## SAUSA300_2235 Iron compound ABC transporter, iron compound-binding protein in Staphylococcus aureus [A0A0H2XFG0]

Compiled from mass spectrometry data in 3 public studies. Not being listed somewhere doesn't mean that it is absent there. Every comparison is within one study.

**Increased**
500 µM 2,2-dipyridyl (6 h) vs untreated, in Staphylococcus aureus USA300 LAC wild-type cells grown in TSB: 6× (n=3)
6 µM L15 (5 h) vs DMSO, in Staphylococcus aureus USA300 Lac (JE2) cells: 1.8× (n=4)

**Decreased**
6 h vs 3 h of growth, in cells of Staphylococcus aureus USA300 LAC grown in TSB: 2.3× (n=4)
16 h vs 3 h of growth, in cells of Staphylococcus aureus USA300 LAC grown in TSB: 3.1× (n=4)
16 h vs 3 h of growth, in secreted proteins from Staphylococcus aureus USA300 LAC cultures grown in TSB: 2.7× (n=4)